# Drosophila melanogaster Uch-L5 – Ubiquitin carboxyl-terminal hydrolase

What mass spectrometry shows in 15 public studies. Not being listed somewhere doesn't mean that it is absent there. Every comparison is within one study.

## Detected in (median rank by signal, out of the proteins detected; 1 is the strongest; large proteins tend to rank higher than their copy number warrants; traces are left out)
* S2R+ cells  rank 250 of 4200 (1 study)
* testis  rank 380 of 5700 (1 study)
* embryo  rank 250 of 1600 (1 study)
* S2 cells (Drosophila melanogaster with Cricket paralysis virus)  rank 380 of 1400 (1 study)
* S2 cells  rank 410 of 1400 (1 study)
* prepupa  rank 1000 of 6900 (1 study)
* head  rank 920 of 5300 (3 studies, 560 to 1400)
* midgut  rank 740 of 2400 (1 study)
* larva  rank 1300 of 5100 (2 studies, 1100 to 1400)
* flight muscle  rank 940 of 2200 (1 study)

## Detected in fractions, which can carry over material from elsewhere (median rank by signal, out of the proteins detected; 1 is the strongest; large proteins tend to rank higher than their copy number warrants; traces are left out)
* L2-4 cells, cytoplasm  rank 360 of 3300 (1 study)
* L2-4 cells, membranes  rank 490 of 3900 (1 study)
* embryo, nuclear matrix  rank 280 of 1300 (1 study)
* L2-4 cells, soluble nuclear extract  rank 710 of 3800 (1 study)
* Kc167 cells, nucleus  rank 990 of 3600 (1 study)
* L2-4 cells, chromatin  rank 1000 of 3400 (1 study)

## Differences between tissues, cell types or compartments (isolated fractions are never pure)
* Drosophila melanogaster; jump muscle vs flight muscle: 1.3× higher (n=2)